Title: Serum proteome of human chronic hepatitis B patients after 260 weeks of antiviral treatment versus baseline

People with chronic hepatitis B gave serum before antiviral therapy and again after about five years (260 weeks) of treatment. Long-term suppression of hepatitis B virus replication is expected to reduce liver inflammation and can allow fibrosis to regress. Serum proteins were measured by label-free data-independent acquisition mass spectrometry.

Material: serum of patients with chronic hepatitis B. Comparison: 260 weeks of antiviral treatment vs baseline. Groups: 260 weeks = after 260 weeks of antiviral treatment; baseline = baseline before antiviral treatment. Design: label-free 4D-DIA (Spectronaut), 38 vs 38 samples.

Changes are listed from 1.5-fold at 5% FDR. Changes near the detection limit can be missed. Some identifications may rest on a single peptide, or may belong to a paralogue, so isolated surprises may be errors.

Of 591 proteins compared, 3 were higher and 6 lower in “260 weeks” than in “baseline”.

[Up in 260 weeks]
Symbol,Protein name,Fold,Same direction in
AZU1,Azurocidin,2.1×,5/6
APOC4,Apolipoprotein C-IV,1.7×,32/38
APCS,Serum amyloid P-component,1.5×,32/38

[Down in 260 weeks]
Gene,Protein,Fold,Same direction in
ANGPTL3,Angiopoietin-related protein 3,2.3×,8/11
FABP1,"Fatty acid-binding protein, liver",2×,6/6
SHBG,Sex hormone-binding globulin,1.7×,33/38
IGKV1-5,Immunoglobulin kappa variable 1-5,1.7×,7/9
COL4A2,Collagen alpha-2(IV) chain,1.6×,8/9
CD163,Scavenger receptor cysteine-rich type 1 protein M130,1.5×,36/38

Soluble CD163 is lower after long-term treatment. It is shed from activated macrophages, including liver Kupffer cells. The basement-membrane collagen chain COL4A2 and liver fatty acid-binding protein are also lower, consistent with less liver injury and matrix turnover. Over five years, ageing and other time effects may contribute, because there was no untreated comparison group.